# Gng7 – Guanine nucleotide-binding protein G(I)/G(S)/G(O) subunit gamma-7 in Mus musculus [Q61016]

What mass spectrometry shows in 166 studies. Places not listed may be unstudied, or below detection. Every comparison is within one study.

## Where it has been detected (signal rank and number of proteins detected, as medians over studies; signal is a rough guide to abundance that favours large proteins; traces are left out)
- striatum — no. 580 of 4600 (10 studies, middle half 280 to 790)
- caudate putamen — no. 380 of 1500 (1 study)
- nucleus accumbens — no. 420 of 1700 (4 studies, 370 to 2000)
- hippocampus — no. 950 of 4300 (38 studies, middle half 750 to 1400)
- circle of Willis — no. 950 of 4000 (1 study)
- cortex — no. 900 of 3400 (4 studies, 540 to 2400)
- ventral mesencephalon — no. 630 of 1500 (1 study)
- forebrain — no. 710 of 1800 (1 study)
- brain — no. 1200 of 5100 (39 studies, middle half 760 to 1700)
- hypothalamus — no. 860 of 2400 (5 studies, 470 to 1900)
- cortical neurons — no. 1300 of 5500 (5 studies, 200 to 2500)
- olfactory bulb — no. 1300 of 5200 (2 studies)
- motor cortex — no. 820 of 2100 (1 study)
- medial forebrain bundle — no. 700 of 1500 (1 study)
- frontal cortex — no. 1200 of 4200 (3 studies, 270 to 2500)
- cerebral cortex — no. 1300 of 4800 (14 studies, middle half 810 to 1900)
- hippocampal CA pyramidal cell layer — no. 1300 of 3800 (1 study)
- dentate gyrus granule cell layer — no. 1300 of 3700 (1 study)
- dentate gyrus — no. 1300 of 3800 (2 studies, 1200 to 1400)
- hippocampal neurons — no. 2000 of 8000 (1 study)
- gonadal white adipocytes — no. 2200 of 7600 (1 study)
- retina — no. 1400 of 3100 (11 studies, middle half 1000 to 2100)
- brown adipose tissue — no. 2000 of 6000 (2 studies, 1800 to 2300)
- astrocytes — no. 2300 of 6800 (2 studies, 680 to 3900)
- prefrontal cortex — no. 2300 of 6200 (3 studies, 1800 to 3000)
- ventral tegmental area — no. 1700 of 3200 (1 study)
- Purkinje cells — no. 1600 of 2600 (1 study)
- cerebellum — no. 2500 of 6000 (7 studies, 790 to 4600)
- thalamus — no. 2400 of 5200 (2 studies, 690 to 4000)
- mixed forebrain culture — no. 1900 of 3300 (1 study)
- spinal cord — no. 2900 of 5400 (2 studies, 1100 to 4700)
- brain endothelial cells — no. 3000 of 5500 (3 studies, 2600 to 3800)
- aorta — no. 2700 of 4200 (2 studies, 2400 to 3000)
- quadriceps muscle — no. 2700 of 4000 (1 study)
- embryonic cerebral cortex — no. 3400 of 6200 (2 studies, 3200 to 3700)
- primary neurons — no. 4200 of 9200 (1 study)
- microglia — no. 4100 of 8000 (2 studies, 3100 to 5200)
- cancer-associated fibroblasts — no. 3700 of 5500 (1 study)
- lung — no. 4400 of 7100 (2 studies, 3000 to 5800)

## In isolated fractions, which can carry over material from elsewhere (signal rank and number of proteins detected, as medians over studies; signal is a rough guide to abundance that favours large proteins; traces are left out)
- striatum, synaptic membranes — no. 140 of 2700 (2 studies, 77 to 190)
- cortical neuron soma, soma — no. 300 of 5800 (1 study)
- cortical neuron neurites, neurites — no. 290 of 4500 (1 study)
- hippocampus, synaptic membranes — no. 400 of 2900 (1 study)
- prefrontal cortex, synaptic membranes — no. 420 of 3100 (1 study)
- cerebral cortex, synaptoneurosomes — no. 360 of 2300 (1 study)
- striatum, synaptosomes — no. 700 of 7800 (1 study)
- brain, extracellular vesicles — no. 620 of 3700 (1 study)
- brain, synaptoneurosomes — no. 720 of 4300 (1 study)
- hippocampus, synaptosomes — no. 740 of 4000 (4 studies, 290 to 900)
- brain, mitochondria — no. 600 of 2400 (1 study)
- brain and spinal cord, myelin — no. 890 of 4400 (1 study)
- cerebral cortex, synaptosomes — no. 1200 of 8100 (1 study)
- inferior colliculus, synaptosome-enriched P2 fraction — no. 1200 of 4700 (1 study)
- hippocampus, cytosol — no. 2000 of 7800 (1 study)
- cerebral cortex, cytosol — no. 2400 of 8200 (1 study)

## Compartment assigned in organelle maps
- plasma membrane — cortical neurons

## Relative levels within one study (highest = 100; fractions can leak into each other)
- hippocampus 100, cerebral cortex 85, cerebellum 16
- brain 100, liver 25, kidney 5
- striatum 100, septum 69, frontal cortex 68, tectum 56, down to cerebellum 37

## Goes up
- 4 weeks vs 1 week of age, in brain of C57BL/6J mice: 2.5x (n=9)
- repetitive mild closed head injury with vehicle vs naive uninjured, in brain of adult male C57BL/6 mice: 1.6x (n=4)

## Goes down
- R6/2 vs non-carrier, both with astrocyte-targeted ZFP, in striatum of mice: 2x (n=3)

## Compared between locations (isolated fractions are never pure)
- brain capillary fraction vs whole brain lysate, in Mus musculus: 8.2x lower (n=4)
- isolated brain endothelial cells vs full brain tissue, in Mus musculus: 2.8x lower (n=4)
- cerebellum vs hippocampus, males, in Mus musculus synaptic membranes: 2.9x lower (n=4)
- cerebellum vs frontal cortex, in Mus musculus: 1.9x lower (n=8)
- hippocampus vs cerebral cortex, in Mus musculus: 1.7x higher (n=16)
- kidney vs brain, in Mus musculus: 21x lower (n=2)
- liver vs brain, in Mus musculus: 4x lower (n=2)